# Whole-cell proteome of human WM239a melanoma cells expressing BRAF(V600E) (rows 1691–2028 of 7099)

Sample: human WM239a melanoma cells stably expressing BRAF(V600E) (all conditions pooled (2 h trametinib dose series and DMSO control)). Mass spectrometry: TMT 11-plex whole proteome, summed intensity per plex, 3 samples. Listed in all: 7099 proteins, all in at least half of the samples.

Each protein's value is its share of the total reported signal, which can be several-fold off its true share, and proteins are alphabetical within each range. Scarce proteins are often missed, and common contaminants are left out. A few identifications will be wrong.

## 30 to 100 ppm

| Symbol | Accession | Protein name |
| --- | --- | --- |
| AAMP | Q13685 | Angio-associated migratory cell protein |
| ABCB6 | Q9NP58 | ATP-binding cassette sub-family B member 6 |
| ABHD10 | Q9NUJ1 | Palmitoyl-protein thioesterase ABHD10, mitochondrial |
| ABI2 | Q9NYB9 | Abl interactor 2 |
| ACBD3 | Q9H3P7 | Golgi resident protein GCP60 |
| ACTR1A | P61163 | Alpha-centractin |
| ADAM10 | O14672 | Disintegrin and metalloproteinase domain-containing protein 10 |
| AIP | O00170 | AH receptor-interacting protein |
| ANKRD17 | O75179 | Ankyrin repeat domain-containing protein 17 |
| ANLN | Q9NQW6 | Anillin |
| APOD | P05090 | Apolipoprotein D |
| APOE | P02649 | Apolipoprotein E |
| ARF6 | P62330 | ADP-ribosylation factor 6 |
| ARHGAP18 | Q8N392 | Rho GTPase-activating protein 18 |
| ARL1 | P40616 | ADP-ribosylation factor-like protein 1 |
| ARL2 | P36404 | ADP-ribosylation factor-like protein 2 |
| ARPC5L | Q9BPX5 | Actin-related protein 2/3 complex subunit 5-like protein |
| ASAP2 | O43150 | Arf-GAP with SH3 domain, ANK repeat and PH domain-containing protein 2 |
| ASF1A | Q9Y294 | Histone chaperone ASF1A |
| ATP13A1 | Q9HD20 | Endoplasmic reticulum transmembrane helix translocase |
| ATP5ME | P56385 | ATP synthase F(0) complex subunit e, mitochondrial |
| ATP5PF | P18859 | ATP synthase peripheral stalk subunit F6, mitochondrial |
| ATP6V1G1 | O75348 | V-type proton ATPase subunit G 1 |
| AUP1 | Q9Y679 | Lipid droplet-regulating VLDL assembly factor AUP1 |
| BCAS2 | O75934 | Pre-mRNA-splicing factor SPF27 |
| BCLAF1 | Q9NYF8 | Bcl-2-associated transcription factor 1 |
| BICD2 | Q8TD16 | Protein bicaudal D homolog 2 |
| BIN1 | O00499 | Myc box-dependent-interacting protein 1 |
| BLM | P54132 | RecQ-like DNA helicase BLM |
| BPNT2 | Q9NX62 | Golgi-resident adenosine 3',5'-bisphosphate 3'-phosphatase |
| C11orf98 | E9PRG8 | Uncharacterized protein C11orf98 |
| CARHSP1 | Q9Y2V2 | Calcium-regulated heat-stable protein 1 |
| CD81 | P60033 | CD81 antigen |
| CDV3 | Q9UKY7 | Protein CDV3 homolog |
| CHERP | Q8IWX8 | Calcium homeostasis endoplasmic reticulum protein |
| CHP1 | Q99653 | Calcineurin B homologous protein 1 |
| CLASP2 | O75122 | CLIP-associating protein 2 |
| CLEC16A | Q2KHT3 | Protein CLEC16A |
| CLNS1A | P54105 | Methylosome subunit pICln |
| CLPB | Q9H078 | Mitochondrial disaggregase |
| CLPTM1 | O96005 | Putative lipid scramblase CLPTM1 |
| COPS8 | Q99627 | COP9 signalosome complex subunit 8 |
| COX6A1 | P12074 | Cytochrome c oxidase subunit 6A1, mitochondrial |
| COX6C | P09669 | Cytochrome c oxidase subunit 6C |
| CPSF2 | Q9P2I0 | Cleavage and polyadenylation specificity factor subunit 2 |
| CPT2 | P23786 | Carnitine O-palmitoyltransferase 2, mitochondrial |
| CROCC | Q5TZA2 | Rootletin |
| CRYZ | Q08257 | Quinone oxidoreductase |
| CSNK2A2 | P19784 | Casein kinase II subunit alpha' |
| CSNK2B | P67870 | Casein kinase II subunit beta |
| CTR9 | Q6PD62 | RNA polymerase-associated protein CTR9 homolog |
| CUL2 | Q13617 | Cullin-2 |
| CUX1 | P39880 | Homeobox protein cut-like 1 |
| CYB5R1 | Q9UHQ9 | NADH-cytochrome b5 reductase 1 |
| CYC1 | P08574 | Cytochrome c1, heme protein, mitochondrial |
| CYP27A1 | Q02318 | Sterol 26-hydroxylase, mitochondrial |
| CZIB | Q9NWV4 | CXXC motif containing zinc binding protein |
| DCUN1D1 | Q96GG9 | DCN1-like protein 1 |
| DDX56 | Q9NY93 | Probable ATP-dependent RNA helicase DDX56 |
| DENR | O43583 | Density-regulated protein |
| DERA | Q9Y315 | Deoxyribose-phosphate aldolase |
| DHRS7 | Q9Y394 | Dehydrogenase/reductase SDR family member 7 |
| DHX16 | O60231 | Pre-mRNA-splicing factor ATP-dependent RNA helicase DHX16 |
| DHX29 | Q7Z478 | ATP-dependent RNA helicase DHX29 |
| DIDO1 | Q9BTC0 | Death-inducer obliterator 1 |
| DIMT1 | Q9UNQ2 | Dimethyladenosine transferase |
| DNAJA3 | Q96EY1 | DnaJ homolog subfamily A member 3, mitochondrial |
| DPYSL3 | Q14195 | Dihydropyrimidinase-related protein 3 |
| DUSP3 | P51452 | Dual specificity protein phosphatase 3 |
| DYNC1LI2 | O43237 | Cytoplasmic dynein 1 light intermediate chain 2 |
| EIF2B3 | Q9NR50 | Translation initiation factor eIF2B subunit gamma |
| EIF2B4 | Q9UI10 | Translation initiation factor eIF2B subunit delta |
| ELAC2 | Q9BQ52 | Zinc phosphodiesterase ELAC protein 2 |
| EMD | P50402 | Emerin |
| EML4 | Q9HC35 | Echinoderm microtubule-associated protein-like 4 |
| ENO2 | P09104 | Gamma-enolase |
| ENOPH1 | Q9UHY7 | Enolase-phosphatase E1 |
| EPS15L1 | Q9UBC2 | Epidermal growth factor receptor substrate 15-like 1 |
| ERGIC1 | Q969X5 | Endoplasmic reticulum-Golgi intermediate compartment protein 1 |
| ERLIN1 | O75477 | Erlin-1 |
| ESF1 | Q9H501 | ESF1 homolog |
| FAM114A2 | Q9NRY5 | Protein FAM114A2 |
| FAM91A1 | Q658Y4 | Protein FAM91A1 |
| FAM98B | Q52LJ0 | Protein FAM98B |
| FANCI | Q9NVI1 | Fanconi anemia group I protein |
| FASTKD2 | Q9NYY8 | FAST kinase domain-containing protein 2, mitochondrial |
| FKBP7 | Q9Y680 | Peptidyl-prolyl cis-trans isomerase FKBP7 |
| FKBP8 | Q14318 | Peptidyl-prolyl cis-trans isomerase FKBP8 |
| FLOT1 | O75955 | Flotillin-1 |
| FLOT2 | Q14254 | Flotillin-2 |
| FMNL2 | Q96PY5 | Formin-like protein 2 |
| FTH1 | P02794 | Ferritin heavy chain |
| FTL | P02792 | Ferritin light chain |
| GADD45GIP1 | Q8TAE8 | Large ribosomal subunit protein mL64 |
| GAR1 | Q9NY12 | H/ACA ribonucleoprotein complex subunit 1 |
| GAS7 | O60861 | Growth arrest-specific protein 7 |
| GCC2 | Q8IWJ2 | GRIP and coiled-coil domain-containing protein 2 |
| GCLC | P48506 | Glutamate--cysteine ligase catalytic subunit |
| GCLM | P48507 | Glutamate--cysteine ligase regulatory subunit |
| GLB1 | P16278 | Beta-galactosidase |
| GMDS | O60547 | GDP-mannose 4,6 dehydratase |
| GMFB | P60983 | Glia maturation factor beta |
| GMPPA | Q96IJ6 | Mannose-1-phosphate guanylyltransferase regulatory subunit alpha |
| GNA13 | Q14344 | Guanine nucleotide-binding protein subunit alpha-13 |
| GNAQ | P50148 | Guanine nucleotide-binding protein G(q) subunit alpha |
| GOLGA2 | Q08379 | Golgin subfamily A member 2 |
| GOPC | Q9HD26 | Golgi-associated PDZ and coiled-coil motif-containing protein |
| GPHN | Q9NQX3 | Gephyrin |
| GSK3B | P49841 | Glycogen synthase kinase-3 beta |
| GTF3C1 | Q12789 | General transcription factor 3C polypeptide 1 |
| HADH | Q16836 | Hydroxyacyl-coenzyme A dehydrogenase, mitochondrial |
| HEBP1 | Q9NRV9 | Heme-binding protein 1 |
| HIP1R | O75146 | Huntingtin-interacting protein 1-related protein |
| HMGA1 | P17096 | High mobility group protein HMG-I/HMG-Y |
| HMGB3 | O15347 | High mobility group protein B3 |
| HNRNPLL | Q8WVV9 | Heterogeneous nuclear ribonucleoprotein L-like |
| HSPBP1 | Q9NZL4 | Hsp70-binding protein 1 |
| INF2 | Q27J81 | Inverted formin-2 |
| IRF2BPL | Q9H1B7 | Probable E3 ubiquitin-protein ligase IRF2BPL |
| ITPK1 | Q13572 | Inositol-tetrakisphosphate 1-kinase |
| ITPRID2 | P28290 | Protein ITPRID2 |
| KIF14 | Q15058 | Kinesin-like protein KIF14 |
| KIF2A | O00139 | Kinesin-like protein KIF2A |
| KNTC1 | P50748 | Kinetochore-associated protein 1 |
| KRI1 | Q8N9T8 | Protein KRI1 homolog |
| KRT18 | P05783 | Keratin, type I cytoskeletal 18 |
| L3HYPDH | Q96EM0 | Trans-3-hydroxy-L-proline dehydratase |
| LAMP2 | P13473 | Lysosome-associated membrane glycoprotein 2 |
| LANCL1 | O43813 | Glutathione S-transferase LANCL1 |
| LARP7 | Q4G0J3 | La-related protein 7 |
| LARS2 | Q15031 | Leucine--tRNA ligase, mitochondrial |
| LIMS1 | P48059 | LIM and senescent cell antigen-like-containing domain protein 1 |
| LRRC47 | Q8N1G4 | Leucine-rich repeat-containing protein 47 |
| LSG1 | Q9H089 | Large subunit GTPase 1 homolog |
| LSM2 | Q9Y333 | U6 snRNA-associated Sm-like protein LSm2 |
| LSM8 | O95777 | U6 snRNA-associated Sm-like protein LSm8 |
| LYST | Q99698 | Lysosomal-trafficking regulator |
| MAD2L1 | Q13257 | Mitotic spindle assembly checkpoint protein MAD2A |
| MAPRE2 | Q15555 | Microtubule-associated protein RP/EB family member 2 |
| MARCKS | P29966 | Myristoylated alanine-rich C-kinase substrate |
| MCFD2 | Q8NI22 | Multiple coagulation factor deficiency protein 2 |
| METAP2 | P50579 | Methionine aminopeptidase 2 |
| MIPEP | Q99797 | Mitochondrial intermediate peptidase |
| MOB1A/MOB1B | Q9H8S9 | MOB kinase activator 1A |
| MRE11 | P49959 | Double-strand break repair protein MRE11 |
| MRPL15 | Q9P015 | Large ribosomal subunit protein uL15m |
| MRPL19 | P49406 | Large ribosomal subunit protein bL19m |
| MRPL37 | Q9BZE1 | Large ribosomal subunit protein mL37 |
| MRPL39 | Q9NYK5 | Large ribosomal subunit protein mL39 |
| MRPL44 | Q9H9J2 | Large ribosomal subunit protein mL44 |
| MRPL47 | Q9HD33 | Large ribosomal subunit protein uL29m |
| MRPS23 | Q9Y3D9 | Small ribosomal subunit protein mS23 |
| MRPS27 | Q92552 | Small ribosomal subunit protein mS27 |
| MRPS5 | P82675 | Small ribosomal subunit protein uS5m |
| MRPS7 | Q9Y2R9 | Small ribosomal subunit protein uS7m |
| MTAP | Q13126 | S-methyl-5'-thioadenosine phosphorylase |
| MTOR | P42345 | Serine/threonine-protein kinase mTOR |
| MTX2 | O75431 | Metaxin-2 |
| MYOF | Q9NZM1 | Myoferlin |
| NAA25 | Q14CX7 | N-alpha-acetyltransferase 25, NatB auxiliary subunit |
| NAPG | Q99747 | Gamma-soluble NSF attachment protein |
| NCOA7 | Q8NI08 | Nuclear receptor coactivator 7 |
| NDUFA5 | Q16718 | NADH dehydrogenase [ubiquinone] 1 alpha subcomplex subunit 5 |
| NDUFAF2 | Q8N183 | NADH dehydrogenase [ubiquinone] 1 alpha subcomplex assembly factor 2 |
| NDUFB5 | O43674 | NADH dehydrogenase [ubiquinone] 1 beta subcomplex subunit 5, mitochondrial |
| NDUFS6 | O75380 | NADH dehydrogenase [ubiquinone] iron-sulfur protein 6, mitochondrial |
| NDUFS7 | O75251 | NADH dehydrogenase [ubiquinone] iron-sulfur protein 7, mitochondrial |
| NEDD8 | Q15843 | Ubiquitin-like protein NEDD8 |
| NEMF | O60524 | Ribosome quality control complex subunit NEMF |
| NF1 | P21359 | Neurofibromin |
| NFKB1 | P19838 | Nuclear factor NF-kappa-B p105 subunit |
| NFU1 | Q9UMS0 | NFU1 iron-sulfur cluster scaffold homolog, mitochondrial |
| NIFK | Q9BYG3 | MKI67 FHA domain-interacting nucleolar phosphoprotein |
| NKRF | O15226 | NF-kappa-B-repressing factor |
| NLN | Q9BYT8 | Neurolysin, mitochondrial |
| NMRAL1 | Q9HBL8 | NmrA-like family domain-containing protein 1 |
| NOB1 | Q9ULX3 | RNA-binding protein NOB1 |
| NOC2L | Q9Y3T9 | Nucleolar complex protein 2 homolog |
| NOSIP | Q9Y314 | Nitric oxide synthase-interacting protein |
| NRBP1 | Q9UHY1 | Nuclear receptor-binding protein |
| NUDCD1 | Q96RS6 | NudC domain-containing protein 1 |
| NUDT5 | Q9UKK9 | ADP-sugar pyrophosphatase |
| NUFIP2 | Q7Z417 | FMR1-interacting protein NUFIP2 |
| NUP160 | Q12769 | Nuclear pore complex protein Nup160 |
| NUP188 | Q5SRE5 | Nucleoporin NUP188 |
| NUP37 | Q8NFH4 | Nucleoporin Nup37 |
| NXF1 | Q9UBU9 | Nuclear RNA export factor 1 |
| OCIAD1 | Q9NX40 | OCIA domain-containing protein 1 |
| OSTC | Q9NRP0 | Oligosaccharyltransferase complex subunit OSTC |
| PARN | O95453 | Poly(A)-specific ribonuclease PARN |
| PARP4 | Q9UKK3 | Protein mono-ADP-ribosyltransferase PARP4 |
| PCYOX1 | Q9UHG3 | Prenylcysteine oxidase 1 |
| PDCD6 | O75340 | Programmed cell death protein 6 |
| PDE12 | Q6L8Q7 | 2',5'-phosphodiesterase 12 |
| PDHX | O00330 | Pyruvate dehydrogenase protein X component, mitochondrial |
| PDPR | Q8NCN5 | Pyruvate dehydrogenase phosphatase regulatory subunit, mitochondrial |
| PDXK | O00764 | Pyridoxal kinase |
| PEA15 | Q15121 | Astrocytic phosphoprotein PEA-15 |
| PFDN4 | Q9NQP4 | Prefoldin subunit 4 |
| PFN2 | P35080 | Profilin-2 |
| PHPT1 | Q9NRX4 | 14 kDa phosphohistidine phosphatase |
| PICALM | Q13492 | Phosphatidylinositol-binding clathrin assembly protein |
| PIN1 | Q13526 | Peptidyl-prolyl cis-trans isomerase NIMA-interacting 1 |
| PLAA | Q9Y263 | Phospholipase A-2-activating protein |
| PLXNB2 | O15031 | Plexin-B2 |
| PMEL | P40967 | Melanocyte protein PMEL |
| POLR1C | O15160 | DNA-directed RNA polymerases I and III subunit RPAC1 |
| POLR2E | P19388 | DNA-directed RNA polymerases I, II, and III subunit RPABC1 |
| PON2 | Q15165 | Serum paraoxonase/arylesterase 2 |
| PPA2 | Q9H2U2 | Inorganic pyrophosphatase 2, mitochondrial |
| PPAT | Q06203 | Amidophosphoribosyltransferase |
| PPCS | Q9HAB8 | Phosphopantothenate--cysteine ligase |
| PPIL1 | Q9Y3C6 | Peptidyl-prolyl cis-trans isomerase-like 1 |
| PPP1CC | P36873 | Serine/threonine-protein phosphatase PP1-gamma catalytic subunit |
| PPP1R18 | Q6NYC8 | Phostensin |
| PPP2R5D | Q14738 | Serine/threonine-protein phosphatase 2A 56 kDa regulatory subunit delta isoform |
| PPP4R3A | Q6IN85 | Serine/threonine-protein phosphatase 4 regulatory subunit 3A |
| PPP6C | O00743 | Serine/threonine-protein phosphatase 6 catalytic subunit |
| PPP6R3 | Q5H9R7 | Serine/threonine-protein phosphatase 6 regulatory subunit 3 |
| PRKAG1 | P54619 | 5'-AMP-activated protein kinase subunit gamma-1 |
| PRKAR1B | P31321 | cAMP-dependent protein kinase type I-beta regulatory subunit |
| PRKAR2A | P13861 | cAMP-dependent protein kinase type II-alpha regulatory subunit |
| PRPF4 | O43172 | U4/U6 small nuclear ribonucleoprotein Prp4 |
| PRPSAP2 | O60256 | Phosphoribosyl pyrophosphate synthase-associated protein 2 |
| PRRC2A | P48634 | Protein PRRC2A |
| PSMD10 | O75832 | 26S proteasome non-ATPase regulatory subunit 10 |
| PSME3IP1 | Q9GZU8 | PSME3-interacting protein |
| PTPN23 | Q9H3S7 | Tyrosine-protein phosphatase non-receptor type 23 |
| PTPRJ | Q12913 | Receptor-type tyrosine-protein phosphatase eta |
| PUM1 | Q14671 | Pumilio homolog 1 |
| PURA | Q00577 | Transcriptional activator protein Pur-alpha |
| PWP2 | Q15269 | Periodic tryptophan protein 2 homolog |
| PYCR2 | Q96C36 | Pyrroline-5-carboxylate reductase 2 |
| RAB18 | Q9NP72 | Ras-related protein Rab-18 |
| RAB32 | Q13637 | Ras-related protein Rab-32 |
| RAB34 | Q9BZG1 | Ras-related protein Rab-34 |
| RAB43 | Q86YS6 | Ras-related protein Rab-43 |
| RAB5A | P20339 | Ras-related protein Rab-5A |
| RAB8A | P61006 | Ras-related protein Rab-8A |
| RABEP1 | Q15276 | Rab GTPase-binding effector protein 1 |
| RABGGTA | Q92696 | Geranylgeranyl transferase type-2 subunit alpha |
| RAI14 | Q9P0K7 | Ankycorbin |
| RBM26 | Q5T8P6 | RNA-binding protein 26 |
| RBM27 | Q9P2N5 | RNA-binding protein 27 |
| RBM34 | P42696 | RNA-binding protein 34 |
| RBMS1 | P29558 | RNA-binding motif, single-stranded-interacting protein 1 |
| RENBP | P51606 | N-acylglucosamine 2-epimerase |
| RFC2 | P35250 | Replication factor C subunit 2 |
| RFC5 | P40937 | Replication factor C subunit 5 |
| RNF20 | Q5VTR2 | E3 ubiquitin-protein ligase BRE1A |
| RPA3 | P35244 | Replication protein A 14 kDa subunit |
| RPAP3 | Q9H6T3 | RNA polymerase II-associated protein 3 |
| RPF2 | Q9H7B2 | Ribosome production factor 2 homolog |
| RPRD1B | Q9NQG5 | Regulation of nuclear pre-mRNA domain-containing protein 1B |
| RRM2 | P31350 | Ribonucleoside-diphosphate reductase subunit M2 |
| RRP12 | Q5JTH9 | RRP12-like protein |
| RRP1B | Q14684 | Ribosomal RNA processing protein 1 homolog B |
| RTTN | Q86VV8 | Rotatin |
| RUSF1 | Q96GQ5 | RUS family member 1 |
| SAAL1 | Q96ER3 | Protein SAAL1 |
| SASH1 | O94885 | SAM and SH3 domain-containing protein 1 |
| SCYL1 | Q96KG9 | N-terminal kinase-like protein |
| SDAD1 | Q9NVU7 | Protein SDA1 homolog |
| SEC24C | P53992 | Protein transport protein Sec24C |
| SEC24D | O94855 | Protein transport protein Sec24D |
| SEC61B | P60468 | Protein transport protein Sec61 subunit beta |
| SKIC2 | Q15477 | Superkiller complex protein 2 |
| SKIC8 | Q9GZS3 | Superkiller complex protein 8 |
| SLC12A2 | P55011 | Solute carrier family 12 member 2 |
| SLC16A1 | P53985 | Monocarboxylate transporter 1 |
| SLC16A3 | O15427 | Monocarboxylate transporter 4 |
| SLC25A1 | P53007 | Tricarboxylate transport protein, mitochondrial |
| SLC2A3/SLC2A14 | P11169 | Solute carrier family 2, facilitated glucose transporter member 3 |
| SLC35B2 | Q8TB61 | Adenosine 3'-phospho 5'-phosphosulfate transporter 1 |
| SMARCE1 | Q969G3 | SWI/SNF-related matrix-associated actin-dependent regulator of chromatin subfamily E member 1 |
| SNRNP40 | Q96DI7 | U5 small nuclear ribonucleoprotein 40 kDa protein |
| SNRPE | P62304 | Small nuclear ribonucleoprotein E |
| SP100 | P23497 | Nuclear autoantigen Sp-100 |
| SPAG9 | O60271 | C-Jun-amino-terminal kinase-interacting protein 4 |
| SRBD1 | Q8N5C6 | S1 RNA-binding domain-containing protein 1 |
| SRSF10 | O75494 | Serine/arginine-rich splicing factor 10 |
| SRSF11 | Q05519 | Serine/arginine-rich splicing factor 11 |
| SSR3 | Q9UNL2 | Translocon-associated protein subunit gamma |
| STAM2 | O75886 | Signal transducing adapter molecule 2 |
| STAT5A | P42229 | Signal transducer and activator of transcription 5A |
| SUN1 | O94901 | SUN domain-containing protein 1 |
| SUPT6H | Q7KZ85 | Transcription elongation factor SPT6 |
| SURF6 | O75683 | Surfeit locus protein 6 |
| TAOK1 | Q7L7X3 | Serine/threonine-protein kinase TAO1 |
| TFAM | Q00059 | Transcription factor A, mitochondrial |
| THOC2 | Q8NI27 | THO complex subunit 2 |
| THUMPD1 | Q9NXG2 | THUMP domain-containing protein 1 |
| THUMPD3 | Q9BV44 | tRNA (guanine(6)-N(2))-methyltransferase THUMP3 |
| TIA1 | P31483 | Cytotoxic granule associated RNA binding protein TIA1 |
| TIMMDC1 | Q9NPL8 | Complex I assembly factor TIMMDC1, mitochondrial |
| TJP1 | Q07157 | Tight junction protein 1 |
| TKFC | Q3LXA3 | Triokinase/FMN cyclase |
| TM9SF3 | Q9HD45 | Transmembrane 9 superfamily member 3 |
| TMED7 | Q9Y3B3 | Transmembrane emp24 domain-containing protein 7 |
| TMEM263 | Q8WUH6 | Transmembrane protein 263 |
| TNKS1BP1 | Q9C0C2 | 182 kDa tankyrase-1-binding protein |
| TOMM34 | Q15785 | Mitochondrial import receptor subunit TOM34 |
| TPMT | P51580 | Thiopurine S-methyltransferase |
| TPP1 | O14773 | Tripeptidyl-peptidase 1 |
| TRA2A | Q13595 | Transformer-2 protein homolog alpha |
| TRIP13 | Q15645 | Pachytene checkpoint protein 2 homolog |
| TRNT1 | Q96Q11 | CCA tRNA nucleotidyltransferase 1, mitochondrial |
| TSR1 | Q2NL82 | Pre-rRNA-processing protein TSR1 homolog |
| TTF2 | Q9UNY4 | Transcription termination factor 2 |
| TTYH3 | Q9C0H2 | Protein tweety homolog 3 |
| TWF1 | Q12792 | Twinfilin-1 |
| TXN2 | Q99757 | Thioredoxin, mitochondrial |
| U2SURP | O15042 | U2 snRNP-associated SURP motif-containing protein |
| UACA | Q9BZF9 | Uveal autoantigen with coiled-coil domains and ankyrin repeats |
| UBE4A | Q14139 | Ubiquitin conjugation factor E4 A |
| UFC1 | Q9Y3C8 | Ubiquitin-fold modifier-conjugating enzyme 1 |
| UQCR10 | Q9UDW1 | Cytochrome b-c1 complex subunit 9 |
| USP24 | Q9UPU5 | Ubiquitin carboxyl-terminal hydrolase 24 |
| UTP14A | Q9BVJ6 | U3 small nucleolar RNA-associated protein 14 homolog A |
| VAC14 | Q08AM6 | Protein VAC14 homolog |
| VPS13C | Q709C8 | Intermembrane lipid transfer protein VPS13C |
| VPS4A | Q9UN37 | Vacuolar protein sorting-associated protein 4A |
| VRK1 | Q99986 | Serine/threonine-protein kinase VRK1 |
| VWA8 | A3KMH1 | von Willebrand factor A domain-containing protein 8 |
| WASL | O00401 | Actin nucleation-promoting factor WASL |
| WBP11 | Q9Y2W2 | WW domain-binding protein 11 |
| WDR26 | Q9H7D7 | WD repeat-containing protein 26 |
| WDR3 | Q9UNX4 | WD repeat-containing protein 3 |
| WDR36 | Q8NI36 | WD repeat-containing protein 36 |
| WDR43 | Q15061 | WD repeat-containing protein 43 |
| WDR77 | Q9BQA1 | Methylosome protein WDR77 |
| XPNPEP1 | Q9NQW7 | Xaa-Pro aminopeptidase 1 |
| XPOT | O43592 | Exportin-T |
| XRCC1 | P18887 | DNA repair protein XRCC1 |
| ZC3H7A | Q8IWR0 | Zinc finger CCCH domain-containing protein 7A |
| ZKSCAN2 | Q63HK3 | Zinc finger protein with KRAB and SCAN domains 2 |
| ZNF207 | O43670 | BUB3-interacting and GLEBS motif-containing protein ZNF207 |
| ZNF638 | Q14966 | Zinc finger protein 638 |